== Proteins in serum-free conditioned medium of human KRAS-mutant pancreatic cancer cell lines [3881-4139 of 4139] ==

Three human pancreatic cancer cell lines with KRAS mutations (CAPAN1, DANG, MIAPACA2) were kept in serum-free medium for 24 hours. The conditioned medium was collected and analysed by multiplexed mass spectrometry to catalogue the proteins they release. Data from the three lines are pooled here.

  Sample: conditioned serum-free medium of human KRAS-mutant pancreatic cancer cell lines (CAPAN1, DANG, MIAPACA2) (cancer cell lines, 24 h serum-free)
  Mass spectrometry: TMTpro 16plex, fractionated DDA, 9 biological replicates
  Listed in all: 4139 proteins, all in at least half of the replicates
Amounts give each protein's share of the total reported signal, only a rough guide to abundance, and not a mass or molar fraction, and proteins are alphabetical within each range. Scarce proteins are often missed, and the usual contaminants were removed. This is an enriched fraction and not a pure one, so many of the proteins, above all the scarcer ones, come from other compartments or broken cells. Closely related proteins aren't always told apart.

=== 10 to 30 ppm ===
Symbol	Accession	Protein name	Usual location
AGO1	Q9UL18	Protein argonaute-1	cytoplasm and p-body
C1QTNF1	Q9BXJ1	Complement C1q tumor necrosis factor-related protein 1	secreted
CROCC2	H7BZ55	Ciliary rootlet coiled-coil protein 2	
EXOC1	Q9NV70	Exocyst complex component 1	midbody and midbody ring
GTF2B	Q00403	Transcription initiation factor IIB	nucleus and chromosome
HTT	P42858	Huntingtin	cytoplasm and nucleus
MFAP4	P55083	Microfibril-associated glycoprotein 4	secreted and extracellular space
QRICH1	Q2TAL8	Transcriptional regulator QRICH1	nucleus and cytoplasm
RTN4R	Q9BZR6	Reticulon-4 receptor	cell membrane and membrane raft
SLC39A14	Q15043	Metal cation symporter ZIP14	cell membrane and apical cell membrane
TRIM21	P19474	E3 ubiquitin-protein ligase TRIM21	cytoplasm and cytoplasmic vesicle
UBR1	Q8IWV7	E3 ubiquitin-protein ligase UBR1	cytoplasm and cytosol

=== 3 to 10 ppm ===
Symbol	Protein id	Description	Usual location
AATF	Q9NY61	Protein AATF	nucleus and nucleolus
ACAP2	Q15057	Arf-GAP with coiled-coil, ANK repeat and PH domain-containing protein 2	cell membrane and endosome membrane
ACTA1	P68133	Actin, alpha skeletal muscle	cytoplasm and cytoskeleton
ADAM12	O43184	Disintegrin and metalloproteinase domain-containing protein 12	cell membrane and secreted
ADAMTS2	O95450	A disintegrin and metalloproteinase with thrombospondin motifs 2	secreted and extracellular space
ADAMTSL2	Q86TH1	ADAMTS-like protein 2	secreted
AKR1C4	P17516	Aldo-keto reductase family 1 member C4	cytoplasm and cytosol
ALDH1B1	P30837	Aldehyde dehydrogenase X, mitochondrial	mitochondrion
ALMS1	Q8TCU4	Centrosome-associated protein ALMS1	cytoplasm and cytoskeleton
AMDHD2	Q9Y303	N-acetylglucosamine-6-phosphate deacetylase	
ANAPC1	Q9H1A4	Anaphase-promoting complex subunit 1	
ANK3	Q12955	Ankyrin-3	cytoplasm and cytoskeleton
ANKHD1	Q8IWZ3	Ankyrin repeat and KH domain-containing protein 1	cytoplasm
AP1S2	P56377	AP-1 complex subunit sigma-2	Golgi and cytoplasmic vesicle membrane
APOBEC3G	Q9HC16	DNA dC->dU-editing enzyme APOBEC-3G	cytoplasm and nucleus
APPL1	Q9UKG1	DCC-interacting protein 13-alpha	early endosome membrane and nucleus
APPL2	Q8NEU8	DCC-interacting protein 13-beta	early endosome membrane and nucleus
ARHGEF16	Q5VV41	Rho guanine nucleotide exchange factor 16	cytoplasm
ARHGEF35	A5YM69	Rho guanine nucleotide exchange factor 35	
ARL1	P40616	ADP-ribosylation factor-like protein 1	Golgi and membrane
ASRGL1	Q7L266	Isoaspartyl peptidase/L-asparaginase	cytoplasm
ATG7	O95352	Ubiquitin-like modifier-activating enzyme ATG7	cytoplasm and preautophagosomal structure
ATL2	Q8NHH9	Atlastin-2	endoplasmic reticulum
ATPAF1	Q5TC12	ATP synthase mitochondrial F1 complex assembly factor 1	mitochondrion
ATR	Q13535	Serine/threonine-protein kinase ATR	nucleus and chromosome
AVEN	Q9NQS1	Cell death regulator Aven	endomembrane system
BRD9	Q9H8M2	Bromodomain-containing protein 9	nucleus
C1orf174	Q8IYL3	UPF0688 protein C1orf174	nucleus
C4A	P0C0L4	Complement C4-A	secreted and synapse
CAMK1	Q14012	Calcium/calmodulin-dependent protein kinase type 1	cytoplasm and nucleus
CASP6	P55212	Caspase-6	cytoplasm and nucleus
CASTOR2	A6NHX0	Cytosolic arginine sensor for mTORC1 subunit 2	cytoplasm and cytosol
CCDC97	Q96F63	Coiled-coil domain-containing protein 97	nucleus
CDC42EP1	Q00587	Cdc42 effector protein 1	endomembrane system and cytoplasm
CDKN2C	P42773	Cyclin-dependent kinase 4 inhibitor C	
CELF1	Q92879	CUGBP Elav-like family member 1	nucleus and cytoplasm
CLIC5	Q9NZA1	Chloride intracellular channel protein 5	cytoplasm and cytoskeleton
CLPP	Q16740	ATP-dependent Clp protease proteolytic subunit, mitochondrial	mitochondrion
CMC1	Q7Z7K0	COX assembly mitochondrial protein homolog	mitochondrion
CNTNAP3B	Q96NU0	Contactin-associated protein-like 3B	membrane
COG1	Q8WTW3	Conserved oligomeric Golgi complex subunit 1	Golgi
COG2	Q14746	Conserved oligomeric Golgi complex subunit 2	Golgi
COL22A1	Q8NFW1	Collagen alpha-1(XXII) chain	secreted and extracellular space
COL4A6	Q14031	Collagen alpha-6(IV) chain	secreted and extracellular space
CP	P00450	Ceruloplasmin	secreted
CPNE2	Q96FN4	Copine-2	cytoplasm and nucleus
DDX3Y	O15523	ATP-dependent RNA helicase DDX3Y	cytoplasm and nucleus
DHX30	Q7L2E3	ATP-dependent RNA helicase DHX30	cytoplasm and mitochondrion
DICER1	Q9UPY3	Endoribonuclease Dicer	cytoplasm and perinuclear region
DNAJC17	Q9NVM6	DnaJ homolog subfamily C member 17	cytoplasm and nucleus
DNM1	Q05193	Dynamin-1	cell membrane and membrane
DOCK1	Q14185	Dedicator of cytokinesis protein 1	cytoplasm and membrane
DOCK10	Q96BY6	Dedicator of cytokinesis protein 10	nucleus and cytoplasm
DPCD	Q9BVM2	Protein DPCD	
DPH2	Q9BQC3	2-(3-amino-3-carboxypropyl)histidine synthase subunit 2	
EHD3	Q9NZN3	EH domain-containing protein 3	recycling endosome membrane and cell membrane
EIF4EBP2	Q13542	Eukaryotic translation initiation factor 4E-binding protein 2	cytoplasm and nucleus
ENSEMBL:ENSBTAP00000031900	ENSEMBL:ENSBTAP00000031900	(Bos taurus) 121 kDa protein	
EPHA1	P21709	Ephrin type-A receptor 1	cell membrane
ERBB2	P04626	Receptor tyrosine-protein kinase erbB-2	cell membrane and cell projection
ERCC3	P19447	General transcription and DNA repair factor IIH helicase/translocase subunit XPB	nucleus
EXOC8	Q8IYI6	Exocyst complex component 8	cytoplasm and perinuclear region
FAM118B	Q9BPY3	Protein FAM118B	nucleus and cajal body
FBXW11	Q9UKB1	F-box/WD repeat-containing protein 11	cytoplasm and nucleus
FCHO2	Q0JRZ9	F-BAR domain only protein 2	membrane and clathrin-coated pit
FDX2	Q6P4F2	Ferredoxin-2, mitochondrial	mitochondrion
FKBP8	Q14318	Peptidyl-prolyl cis-trans isomerase FKBP8	mitochondrion
FLAD1	Q8NFF5	FAD synthase	mitochondrion and cytoplasm
FOSL1	P15407	Fos-related antigen 1	nucleus
FUT8	Q9BYC5	Alpha-(1,6)-fucosyltransferase	Golgi
FYCO1	Q9BQS8	FYVE and coiled-coil domain-containing protein 1	cytoplasmic vesicle and autophagosome
GALNTL6	Q49A17	Polypeptide N-acetylgalactosaminyltransferase-like 6	Golgi
GATM	P50440	Glycine amidinotransferase, mitochondrial	mitochondrion and cytoplasm
GNG11	P61952	Guanine nucleotide-binding protein G(I)/G(S)/G(O) subunit gamma-11	cell membrane
GPC4	O75487	Glypican-4	cell membrane and secreted
GPNMB	Q14956	Transmembrane glycoprotein NMB	cell membrane and melanosome membrane
GSDMA	Q96QA5	Gasdermin-A	cytoplasm and perinuclear region
GSDME	O60443	Gasdermin-E	cell membrane and cytoplasm
GSK3B	P49841	Glycogen synthase kinase-3 beta	cytoplasm and nucleus
GSPT2	Q8IYD1	Eukaryotic peptide chain release factor GTP-binding subunit ERF3B	cytoplasm
GSTM4	Q03013	Glutathione S-transferase Mu 4	cytoplasm
GTF2H1	P32780	General transcription factor IIH subunit 1	nucleus
HDAC3	O15379	Histone deacetylase 3	nucleus and chromosome
HDDC3	Q8N4P3	Guanosine-3',5'-bis(diphosphate) 3'-pyrophosphohydrolase MESH1	
HECTD1	Q9ULT8	E3 ubiquitin-protein ligase HECTD1	
HEG1	Q9ULI3	Protein HEG homolog 1	cell membrane and cell junction
HGH1	Q9BTY7	Protein HGH1 homolog	
HLCS	P50747	Biotin--protein ligase	cytoplasm and mitochondrion
ICA1	Q05084	Islet cell autoantigen 1	cytoplasm and cytosol
IDH3A	P50213	Isocitrate dehydrogenase [NAD] subunit alpha, mitochondrial	mitochondrion
IDH3B	O43837	Isocitrate dehydrogenase [NAD] subunit beta, mitochondrial	mitochondrion
IFIT1	P09914	Antiviral innate immune response effector IFIT1	cytoplasm
INTS9	Q9NV88	Integrator complex subunit 9	nucleus and cytoplasm
IQCA1	Q86XH1	Dynein regulatory complex protein 11	cytoplasm and cytoskeleton
ISLR	O14498	Immunoglobulin superfamily containing leucine-rich repeat protein	secreted
IVD	P26440	Isovaleryl-CoA dehydrogenase, mitochondrial	mitochondrion
KANK2	Q63ZY3	KN motif and ankyrin repeat domain-containing protein 2	cytoplasm and mitochondrion
KCTD12	Q96CX2	BTB/POZ domain-containing protein KCTD12	presynaptic cell membrane and postsynaptic cell membrane
KIAA1671	Q9BY89	Uncharacterized protein KIAA1671	
KIF21A	Q7Z4S6	Kinesin-like protein KIF21A	cytoplasm and cytoskeleton
KLF5	Q13887	Krueppel-like factor 5	nucleus
KYAT1	Q16773	Kynurenine--oxoglutarate transaminase 1	cytoplasm and cytosol
LGALSL	Q3ZCW2	Galectin-related protein	
LIN9	Q5TKA1	Protein lin-9 homolog	nucleus and nucleoplasm
LRWD1	Q9UFC0	Leucine-rich repeat and WD repeat-containing protein 1	nucleus and chromosome
LSG1	Q9H089	Large subunit GTPase 1 homolog	cytoplasm and endoplasmic reticulum
MAGEA10	P43363	Melanoma-associated antigen 10	nucleus
MAGED1	Q9Y5V3	Melanoma-associated antigen D1	cytoplasm and cell membrane
MAN2A2	P49641	Alpha-mannosidase 2x	Golgi
MAPK8	P45983	Mitogen-activated protein kinase 8	cytoplasm and nucleus
MAPRE3	Q9UPY8	Microtubule-associated protein RP/EB family member 3	cytoplasm and cytoskeleton
MED1	Q15648	Mediator of RNA polymerase II transcription subunit 1	nucleus
MED14	O60244	Mediator of RNA polymerase II transcription subunit 14	nucleus
METTL14	Q9HCE5	N(6)-adenosine-methyltransferase non-catalytic subunit METTL14	nucleus
MICAL3	Q7RTP6	[F-actin]-monooxygenase MICAL3	cytoplasm and cell cortex
MINK1	Q8N4C8	Misshapen-like kinase 1	cytoplasm and postsynaptic density
MRFAP1	Q9Y605	MORF4 family-associated protein 1	nucleus and cytoplasm
MRPL54	Q6P161	Large ribosomal subunit protein mL54	mitochondrion
MRPS27	Q92552	Small ribosomal subunit protein mS27	cytoplasm and mitochondrion
MT-CO2	P00403	Cytochrome c oxidase subunit 2	mitochondrion
MUC4	Q99102	Mucin-4	cell membrane and secreted
MVB12B	Q9H7P6	Multivesicular body subunit 12B	endosome and late endosome membrane
MVK	Q03426	Mevalonate kinase	cytoplasm and peroxisome
NAA20	P61599	N-alpha-acetyltransferase 20	cytoplasm and nucleus
NAA40	Q86UY6	N-alpha-acetyltransferase 40	cytoplasm and nucleus
NAXD	Q8IW45	ATP-dependent (S)-NAD(P)H-hydrate dehydratase	mitochondrion
NCOR1	O75376	Nuclear receptor corepressor 1	nucleus
NFIC	P08651	Nuclear factor 1 C-type	nucleus
NGDN	Q8NEJ9	Neuroguidin	nucleus and nucleolus
NMT2	O60551	Glycylpeptide N-tetradecanoyltransferase 2	cytoplasm and membrane
NOB1	Q9ULX3	RNA-binding protein NOB1	nucleus
NOMO2	Q5JPE7	BOS complex subunit NOMO2	endoplasmic reticulum
NONO	Q15233	Non-POU domain-containing octamer-binding protein	nucleus and nucleolus
NPR3	P17342	Atrial natriuretic peptide receptor 3	cell membrane
NSDHL	Q15738	Sterol-4-alpha-carboxylate 3-dehydrogenase, decarboxylating	endoplasmic reticulum and lipid droplet
NTM	Q9P121	Neurotrimin	cell membrane
NUP133	Q8WUM0	Nuclear pore complex protein Nup133	nucleus and nuclear pore complex
NUP58	Q9BVL2	Nucleoporin p58/p45	nucleus and nuclear pore complex
OSBPL1A	Q9BXW6	Oxysterol-binding protein-related protein 1	late endosome
P3H4	Q92791	Endoplasmic reticulum protein SC65	endoplasmic reticulum
PARN	O95453	Poly(A)-specific ribonuclease PARN	nucleus and cytoplasm
PAXBP1	Q9Y5B6	PAX3- and PAX7-binding protein 1	nucleus
PCCB	P05166	Propionyl-CoA carboxylase beta chain, mitochondrial	mitochondrion
PCDH9	Q9HC56	Protocadherin-9	cell membrane
PIK3R2	O00459	Phosphatidylinositol 3-kinase regulatory subunit beta	
PIP4K2A	P48426	Phosphatidylinositol 5-phosphate 4-kinase type-2 alpha	cell membrane and nucleus
PKP1	Q13835	Plakophilin-1	cell junction and desmosome
PLEC	Q15149	Plectin	cytoplasm and cytoskeleton
POLD4	Q9HCU8	DNA polymerase delta subunit 4	nucleus
POLR2I	P36954	DNA-directed RNA polymerase II subunit RPB9	nucleus and nucleolus
POLR2M	Q6EEV4	DNA-directed RNA polymerase II subunit GRINL1A, isoforms 4/5	
POP4	O95707	Ribonuclease P protein subunit p29	nucleus and nucleolus
PPIP5K2	O43314	Inositol hexakisphosphate and diphosphoinositol-pentakisphosphate kinase 2	cytoplasm and cytosol
PPP3CC	P48454	Serine/threonine-protein phosphatase 2B catalytic subunit gamma isoform	mitochondrion
PPP4R3B	Q5MIZ7	Serine/threonine-protein phosphatase 4 regulatory subunit 3B	cytoplasm and cytoskeleton
PRKCA	P17252	Protein kinase C alpha type	cytoplasm and cell membrane
PRPF39	Q86UA1	Pre-mRNA-processing factor 39	nucleus
PSG4	Q00888	Pregnancy-specific beta-1-glycoprotein 4	secreted
PSG5	Q15238	Pregnancy-specific beta-1-glycoprotein 5	secreted
PTPRU	Q92729	Receptor-type tyrosine-protein phosphatase U	cell junction and cell membrane
PYGM	P11217	Glycogen phosphorylase, muscle form	
RAB3GAP2	Q9H2M9	Rab3 GTPase-activating protein non-catalytic subunit	cytoplasm and endoplasmic reticulum
RAB4A	P20338	Ras-related protein Rab-4A	membrane and cytoplasm
RAP2C	Q9Y3L5	Ras-related protein Rap-2c	cytoplasm and recycling endosome membrane
RBM12B	Q8IXT5	RNA-binding protein 12B	
RBM4	Q9BWF3	RNA-binding protein 4	nucleus and nucleolus
RBM4B	Q9BQ04	RNA-binding protein 4B	nucleus and nucleolus
RBM6	P78332	RNA-binding protein 6	nucleus
RBP1	P09455	Retinol-binding protein 1	cytoplasm and lipid droplet
RFC2	P35250	Replication factor C subunit 2	nucleus
RHOC	P08134	Rho-related GTP-binding protein RhoC	cell membrane and cleavage furrow
RIGI	O95786	Antiviral innate immune response receptor RIG-I	cytoplasm and cell projection
RIOK2	Q9BVS4	Serine/threonine-protein kinase RIO2	cytoplasm
RMND5A	Q9H871	E3 ubiquitin-protein transferase RMND5A	nucleus and nucleoplasm
RNASEH2C	Q8TDP1	Ribonuclease H2 subunit C	nucleus
RPP25	Q9BUL9	Ribonuclease P protein subunit p25	nucleus and nucleolus
RTN1	Q16799	Reticulon-1	endoplasmic reticulum and Golgi
RXYLT1	Q9Y2B1	Ribitol-5-phosphate xylosyltransferase 1	Golgi
RYR3	Q15413	Ryanodine receptor 3	sarcoplasmic reticulum membrane
SAA2	P0DJI9	Serum amyloid A-2 protein	secreted
SCAF1	Q9H7N4	Splicing factor, arginine/serine-rich 19	nucleus
SCOC	Q9UIL1	Short coiled-coil protein	Golgi and cytoplasm
SCRN3	Q0VDG4	Secernin-3	
SCYL1	Q96KG9	N-terminal kinase-like protein	cytoplasm and cytoskeleton
SEPTIN6	Q14141	Septin-6	cytoplasm and cytoskeleton
SH2D4A	Q9H788	SH2 domain-containing protein 4A	cytoplasm
SH3BP1	Q9Y3L3	SH3 domain-binding protein 1	cell projection and cell junction
SHOC2	Q9UQ13	Leucine-rich repeat protein SHOC-2	cytoplasm and nucleus
SKIC2	Q15477	Superkiller complex protein 2	nucleus and cytoplasm
SPECC1	Q5M775	Cytospin-B	nucleus and membrane
SPOCK3	Q9BQ16	Testican-3	secreted and extracellular space
SPRY4	Q9C004	Protein sprouty homolog 4	cytoplasm and cell projection
SRCAP	Q6ZRS2	Helicase SRCAP	nucleus
SSH3	Q8TE77	Protein phosphatase Slingshot homolog 3	cytoplasm and cytoskeleton
ST3GAL6	Q9Y274	Type 2 lactosamine alpha-2,3-sialyltransferase	Golgi
STK38L	Q9Y2H1	Serine/threonine-protein kinase 38-like	cytoplasm and cytoskeleton
STX8	Q9UNK0	Syntaxin-8	membrane
SYNPO	Q8N3V7	Synaptopodin	cytoplasm and cytoskeleton
TAF9	Q16594	Transcription initiation factor TFIID subunit 9	nucleus
TAGLN3	Q9UI15	Transgelin-3	
TAPBP	O15533	Tapasin	endoplasmic reticulum
TBC1D2	Q9BYX2	TBC1 domain family member 2A	cytoplasm and cytoplasmic vesicle
TBL3	Q12788	Transducin beta-like protein 3	nucleus and nucleolus
TFF3	Q07654	Trefoil factor 3	secreted and extracellular space
THUMPD3	Q9BV44	tRNA (guanine(6)-N(2))-methyltransferase THUMP3	cytoplasm
TJAP1	Q5JTD0	Tight junction-associated protein 1	Golgi and cell junction
TJP1	Q07157	Tight junction protein 1	cell membrane and cell junction
TM9SF1	O15321	Transmembrane 9 superfamily member 1	lysosome and cytoplasmic vesicle
TM9SF2	Q99805	Transmembrane 9 superfamily member 2	endosome membrane and Golgi
TM9SF3	Q9HD45	Transmembrane 9 superfamily member 3	membrane
TMED4	Q7Z7H5	Transmembrane emp24 domain-containing protein 4	endoplasmic reticulum
TMED9	Q9BVK6	Transmembrane emp24 domain-containing protein 9	endoplasmic reticulum and Golgi
TNPO2	O14787	Transportin-2	cytoplasm and nucleus
TRAPPC2L	Q9UL33	Trafficking protein particle complex subunit 2-like protein	cytoplasm and perinuclear region
TRIP11	Q15643	Thyroid receptor-interacting protein 11	Golgi and cytoplasm
TRMT5	Q32P41	tRNA (guanine(37)-N(1))-methyltransferase	mitochondrion and nucleus
TSPAN6	O43657	Tetraspanin-6	membrane
TUBGCP2	Q9BSJ2	Gamma-tubulin complex component 2	cytoplasm and cytoskeleton
UBE2E2	Q96LR5	Ubiquitin-conjugating enzyme E2 E2	
UBE2G2	P60604	Ubiquitin-conjugating enzyme E2 G2	endoplasmic reticulum and lipid droplet
UQCRC1	P31930	Cytochrome b-c1 complex subunit 1, mitochondrial	mitochondrion
VAMP2	P63027	Vesicle-associated membrane protein 2	cytoplasmic vesicle and secretory vesicle
VIPR1	P32241	Vasoactive intestinal polypeptide receptor 1	cell membrane
WASHC2C	Q9Y4E1	WASH complex subunit 2C	early endosome membrane and cell membrane
WDR91	A4D1P6	WD repeat-containing protein 91	early endosome membrane and late endosome membrane
WFS1	O76024	Wolframin	endoplasmic reticulum and cytoplasmic vesicle
WRAP53	Q9BUR4	Telomerase Cajal body protein 1	nucleus and cajal body
WWP2	O00308	NEDD4-like E3 ubiquitin-protein ligase WWP2	nucleus
XXYLT1	Q8NBI6	Xyloside xylosyltransferase 1	endoplasmic reticulum
XYLT1	Q86Y38	Xylosyltransferase 1	Golgi and secreted
YPEL5	P62699	Protein yippee-like 5	nucleus and cytoplasm
YY2	O15391	Transcription factor YY2	nucleus
ZFYVE19	Q96K21	Abscission/NoCut checkpoint regulator	cytoplasm and cytoskeleton

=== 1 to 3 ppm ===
Gene name	Protein id	Name	Usual location
ADD2	P35612	Beta-adducin	cytoplasm and cytoskeleton
CHCHD2P9	Q5T1J5	Putative coiled-coil-helix-coiled-coil-helix domain-containing protein CHCHD2P9, mitochondrial	mitochondrion
CHMP4C	Q96CF2	Charged multivesicular body protein 4c	cytoplasm and cytosol
EPHA5	P54756	Ephrin type-A receptor 5	cell membrane and cell projection
FGF19	O95750	Fibroblast growth factor 19	secreted
PCDHB3	Q9Y5E6	Protocadherin beta-3	cell membrane
PPIAL4C	A0A0B4J2A2	Peptidyl-prolyl cis-trans isomerase A-like 4C	cytoplasm
RIMOC1	A6NDU8	RAB7A-interacting MON1-CCZ1 complex subunit 1	cytoplasm and cytosol
RING1	Q06587	E3 ubiquitin-protein ligase RING1	nucleus
RPP40	O75818	Ribonuclease P protein subunit p40	nucleus and nucleolus
SLC19A1	P41440	Reduced folate transporter	cell membrane and apical cell membrane
TLN2	Q9Y4G6	Talin-2	cytoplasm and cell junction
TUBA8	Q9NY65	Tubulin alpha-8 chain	cytoplasm and cytoskeleton

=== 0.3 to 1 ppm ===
Gene	Protein id	Protein name
MT1A	P04731	Metallothionein-1A